== Rab33b, Ras-related protein Rab-33B in Mus musculus ==

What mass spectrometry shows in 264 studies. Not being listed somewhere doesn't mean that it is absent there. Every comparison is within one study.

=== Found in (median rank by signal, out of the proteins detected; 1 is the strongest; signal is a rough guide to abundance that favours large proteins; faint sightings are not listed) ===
  primary neurons | no. 97 of 9200 (1 study)
  visceral adipose tissue | no. 110 of 8700 (1 study)
  J774A.1 cells | no. 95 of 5900 (1 study)
  subcutaneous adipose tissue | no. 120 of 8700 (1 study)
  superior mesenteric artery | no. 74 of 2400 (1 study)
  C2C12 cells | no. 180 of 7200 (1 study)
  calvaria | no. 200 of 4600 (1 study)
  pancreatic cancer cells | no. 270 of 7100 (1 study)
  MIN6 cells | no. 300 of 8300 (1 study)
  CD4+ T cells | no. 300 of 7400 (3 studies, 130 to 4800)
  BMA3.1A7 cells | no. 270 of 5500 (1 study)
  forearm bone | no. 370 of 6400 (1 study)
  femur | no. 380 of 6200 (1 study)
  pelvis | no. 380 of 6100 (1 study)
  intestinal epithelial cells | no. 460 of 7300 (1 study)
  large intestine | no. 560 of 7300 (1 study)
  gonadal adipose tissue | no. 530 of 6400 (1 study)
  glomeruli | no. 660 of 9700 (1 study)
  retina | no. 640 of 6100 (5 studies, 64 to 4000)
  bone marrow | no. 910 of 7600 (2 studies, 520 to 1300)
  brown adipose tissue | no. 820 of 5400 (4 studies, 200 to 3900)
  morula | no. 910 of 4300 (2 studies, 61 to 1800)
  MEF cells | no. 1100 of 5100 (1 study)
  spinal cord macrophages | no. 1500 of 8400 (1 study)
  γδT17 cells | no. 1300 of 6100 (1 study)
  Th2 cells | no. 1400 of 7100 (1 study)
  hippocampal neurons | no. 1600 of 7300 (2 studies, 770 to 2300)
  astrocytes | no. 1500 of 6800 (2 studies, 1100 to 2000)
  inhibitory forebrain neurons | no. 1200 of 3800 (1 study)
  intestine | no. 1600 of 6200 (2 studies, 140 to 3000)
  pancreas | no. 1700 of 7400 (2 studies, 220 to 3200)
  brainstem | no. 1400 of 5000 (2 studies, 730 to 2100)
  C2C12 myotubes | no. 1500 of 5400 (2 studies, 630 to 2400)
  nucleus pulposus | no. 1400 of 4300 (1 study)
  forebrain excitatory neurons | no. 1500 of 4700 (1 study)
  tenocytes | no. 1700 of 6200 (1 study)
  pancreatic islets | no. 1900 of 7200 (4 studies, 400 to 2300)
  pluripotent stem cells | no. 1900 of 7000 (1 study)
  heart | no. 1700 of 5100 (6 studies, 400 to 3500)
  late 1-cell embryo | no. 1800 of 5200 (2 studies, 1300 to 2300)
  hypothalamus | no. 2000 of 6300 (5 studies, 200 to 2500)
  blastocyst | no. 1800 of 5200 (2 studies, 870 to 2800)
  late 2-cell embryo | no. 1800 of 5200 (2 studies, 1400 to 2200)
  sciatic nerve | no. 2100 of 7000 (3 studies, 1900 to 2500)
  dorsal root ganglion | no. 2400 of 8800 (2 studies, 2200 to 2600)
  hippocampus | no. 1900 of 5200 (25 studies, middle half 1400 to 2600)
  CGR8 cells | no. 2000 of 6000 (1 study)
  stomach | no. 2300 of 7700 (3 studies, 540 to 4000)
  IMG microglial cells | no. 2300 of 7700 (2 studies, 210 to 4400)
  soleus muscle | no. 1900 of 5100 (2 studies, 890 to 3000)
  MII oocytes | no. 2000 of 5200 (2 studies, 1700 to 2300)
  Paneth cells | no. 1900 of 4600 (1 study)
  cortex | no. 2000 of 5400 (2 studies, 1400 to 2700)
  Paneth cells (Mus musculus with Salmonella enterica) | no. 1900 of 4600 (1 study)
  bone marrow-derived macrophages | no. 2100 of 5700 (4 studies, 190 to 4300)
  CD8+ T cells | no. 2500 of 6900 (5 studies, 94 to 4300)
  cerebellum | no. 2300 of 6000 (8 studies, middle half 2000 to 2500)
  nucleus accumbens | no. 1800 of 3400 (2 studies, 210 to 3300)
  lung | no. 2700 of 7700 (6 studies, 320 to 6100)
  subcutaneous white adipose tissue | no. 2600 of 7100 (2 studies, 560 to 4700)
  cancer-associated fibroblasts | no. 2300 of 5500 (1 study)
  B16-F10 cells | no. 2700 of 7400 (1 study)
  thoracic aorta | no. 2800 of 7900 (1 study)
  spinal cord | no. 1800 of 3300 (3 studies, 1800 to 3300)
  mixed forebrain culture | no. 1800 of 3300 (1 study)
  forebrain | no. 2800 of 7600 (1 study)
  saliva | no. 1500 of 2200 (1 study)
  activated B cells | no. 2800 of 7800 (2 studies, 1000 to 4600)
  brain | no. 2500 of 6000 (25 studies, middle half 1600 to 3100)
  cerebral cortex | no. 2700 of 6600 (7 studies, 1500 to 4400)
  hepatoma cells | no. 3100 of 8600 (1 study)
  striatum | no. 2800 of 6500 (5 studies, 350 to 4600)
  cortical neurons | no. 2600 of 5500 (6 studies, 290 to 5000)
  colon epithelium (Mus musculus with Citrobacter rodentium) | no. 2900 of 6300 (1 study)
  microglia | no. 3000 of 6700 (6 studies, 790 to 4400)
  kidney glomerulus | no. 3500 of 8800 (1 study)
  cortical thymic epithelial cells | no. 2000 of 2900 (1 study)
  alveolar type 2 cells | no. 2300 of 3700 (1 study)
  kidney tubules | no. 3000 of 6100 (2 studies, 2300 to 3700)
  embryonic fibroblasts | no. 3200 of 6700 (15 studies, middle half 1900 to 3900)
  corpus callosum | no. 2800 of 5100 (2 studies, 2200 to 3400)
  lung fibroblasts | no. 3300 of 7100 (1 study)
  muscle stem cells | no. 3000 of 5900 (2 studies, 2800 to 3200)
  oocytes | no. 2400 of 3700 (1 study)
  colon epithelial cells | no. 3400 of 7300 (2 studies, 3200 to 3600)
  liver | no. 3100 of 6000 (21 studies, middle half 1200 to 4000)
  full-grown oocytes | no. 2600 of 4200 (1 study)
  jejunum | no. 3500 of 7600 (2 studies, 2400 to 4600)
  aorta | no. 2700 of 4600 (2 studies, 2600 to 2900)
  adipose tissue | no. 3300 of 6500 (1 study)
  kidney | no. 3500 of 6700 (10 studies, middle half 1400 to 3900)
  paw skin | no. 3600 of 6900 (2 studies, 3200 to 3900)
  mini-oocytes | no. 3300 of 6000 (1 study)
  hippocampal graft (Homo sapiens with Mus musculus) | no. 3700 of 7600 (1 study)
  gonadal white adipocytes | no. 3800 of 7600 (1 study)
  prefrontal cortex | no. 3300 of 5700 (2 studies, 3100 to 3500)
  fibroblasts | no. 4000 of 7900 (1 study)
  macrophages | no. 3300 of 5500 (2 studies, 3000 to 3600)
  small intestine epithelium | no. 3100 of 4900 (1 study)
  cultured microglia | no. 3700 of 7000 (1 study)
  liver sinusoidal endothelial cells | no. 3600 of 6500 (1 study)
  bone marrow neutrophils | no. 2900 of 4200 (1 study)
  splenic red pulp macrophages | no. 3600 of 6400 (1 study)
  small cell lung cancer cells | no. 3400 of 5700 (1 study)
  MH22a cells | no. 3600 of 6300 (1 study)
  colon | no. 4300 of 8800 (3 studies, 160 to 5000)
  podocytes | no. 4000 of 7400 (1 study)
  mIMCD3 cells | no. 3400 of 5400 (1 study)
  Neuro-2a cells | no. 4000 of 7200 (2 studies, 3300 to 4700)
  calvarial osteoblasts | no. 3400 of 4800 (1 study)
  lung adenocarcinoma cells | no. 3600 of 5500 (1 study)
  B16 cells | no. 3600 of 5600 (1 study)
  peritoneal macrophages | no. 4100 of 6800 (1 study)
  spleen | no. 4500 of 8200 (6 studies, 190 to 6200)
  blood myeloid cells | no. 3900 of 6000 (1 study)
  hepatocytes | no. 4100 of 6600 (3 studies, 2000 to 4100)
  B cells | no. 3900 of 6000 (1 study)
  BV-2 cells | no. 4000 of 6200 (3 studies, 3400 to 5400)
  mast cells | no. 4300 of 6600 (1 study)
  thalamus | no. 5000 of 8800 (1 study)
  neural retina | no. 4200 of 6200 (2 studies, 3500 to 5000)
  ovary | no. 4800 of 7900 (1 study)
  brain endothelial cells | no. 4800 of 7200 (1 study)
  thymus | no. 5100 of 7900 (2 studies, 4900 to 5200)
  ML-1 cells | no. 4900 of 7000 (1 study)
  testis | no. 5600 of 8400 (3 studies, 4600 to 6100)

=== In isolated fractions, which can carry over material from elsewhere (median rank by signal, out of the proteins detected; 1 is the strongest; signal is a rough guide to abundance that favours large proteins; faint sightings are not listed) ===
  hippocampus, cytosol | no. 54 of 7800 (1 study)
  cerebral cortex, cytosol | no. 62 of 8200 (1 study)
  C2C12 cells, cytoplasm | no. 220 of 6900 (1 study)
  mesothelial cells, membranes | no. 220 of 6000 (1 study)
  small intestinal epithelial cells, membranes | no. 280 of 6400 (1 study)
  C2C12 cells, nucleus | no. 420 of 5800 (1 study)
  blood serum, depleted of abundant proteins | no. 400 of 1700 (2 studies, 140 to 650)
  small intestinal epithelial cells, cytosol | no. 1100 of 4900 (1 study)
  retina, membranes | no. 990 of 4200 (1 study)
  GT1-7 cells, light organelle pellet | no. 1000 of 3500 (1 study)

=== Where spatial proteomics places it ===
  endoplasmic reticulum (UniProt gives Golgi and preautophagosomal structure membrane) | cortical neurons

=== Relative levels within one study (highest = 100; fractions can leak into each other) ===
  4-cell embryo 100, late 1-cell embryo 90, late 2-cell embryo 74, 8-cell embryo 71, down to blastocyst 32
  cultured microglia 100, microglia 94, BV-2 cells 27
  brain 100, kidney 48, liver 47
  brain 100, lung 55, spleen 44, subcutaneous white adipose tissue 40, down to liver 12
  dorsal spinal cord 100, sciatic nerve 38, dorsal root ganglion 26, paw skin 14

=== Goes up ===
  membrane fraction of bone marrow cells from INR leukemic mice co-cultured with bone marrow endothelial cells | Compound 27 Elovl1 inhibitor (7 days) vs vehicle | 1.9× (n=3)
  mouse embryonic fibroblasts and early iPSC colonies during reprogramming with Yamanaka factors | CYLD-deficient vs wild-type, day 4 of reprogramming | 1.5× (n=3)
  isolated glomeruli from kidneys of mice | nephrin immunization vs PBS control | 1.6× (n=6)
  cultured mouse keratinocytes co-cultured with dermal fibroblasts | Foxn1 overexpression vs GFP control, both in normoxia | 1.6×
  mitochondria isolated from liver of adult C3H/HeJ mice | DEN-induced tumor vs nontumor tissue of DEN-treated mice | 2.3× (n=9)
  MutuDC dendritic cell line from mouse | CpG vs mock | 1.8× (n=3)
  oocytes isolated from mouse ovaries | postnatal day 5 vs day 2 | 6.2× (n=6)

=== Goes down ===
  primary B cells from mouse lymph nodes | activated vs naive | 3.2× (n=3)
  B cells purified from lymph nodes of adult C57BL/6 mice | anti-CD40 (40 h) vs naive | 1.8× (n=3)
  B cells purified from lymph nodes of adult C57BL/6 mice | anti-CD40 + IL-4 (40 h) vs naive | 1.5× (n=3)
  B cells purified from lymph nodes of adult C57BL/6 mice | anti-IgM (40 h) vs naive | 2.3× (n=3)
  B cells purified from lymph nodes of adult C57BL/6 mice | anti-IgM + anti-CD40 (40 h) vs naive | 2× (n=3); this study has 2 more such comparisons
  mouse embryonic fibroblasts and early iPSC colonies during reprogramming with Yamanaka factors | day 3 vs day 0 of reprogramming, wild-type | 1.6× (n=3)
  liver of male C57BL/6 mice | NPLC0393 vs no NPLC0393, both with CCl4 | 1.3× (n=3)
  matrix vesicles isolated from extracellular matrix of MC3T3-E1 mouse osteoblast cultures | day 21 vs day 7 of osteogenic differentiation | 1.4× (n=3)
  oocytes isolated from mouse ovaries | postnatal day 15 vs day 10 | 2.1× (n=6)
  splenic B cells from adult C57BL/6J mice | fluvastatin pre-treatment vs none, both LPS + IL-4 in normal medium | 1.9× (n=4)

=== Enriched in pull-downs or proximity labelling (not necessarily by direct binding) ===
  streptavidin pull-downs of biotinylated proteins from isolated cortical blood vessels of adult mice with astrocyte-specific AAV expression | astrocyte TurboID endfoot pull-down vs tdTomato control pull-down, both PBS-injected | 2.7× (n=3)

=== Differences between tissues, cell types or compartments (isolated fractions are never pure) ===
  Mus musculus | dorsal spinal cord vs dorsal root ganglia | 3.7× higher (n=6)
  Mus musculus | kidney vs brain | 2.1× lower (n=2)
  Mus musculus | liver vs brain | 2.2× lower (n=2)
  Mus musculus nuclear extract | lung vs liver, ZT7 | 2.8× higher (n=3)
  Mus musculus nuclear extract | lung vs liver, ZT10 | 2.9× higher (n=3)
  Mus musculus | pDC vs cDC1 | 7.5× higher (n=4)
  Mus musculus | pDC vs cDC2 | 7.2× higher (n=4)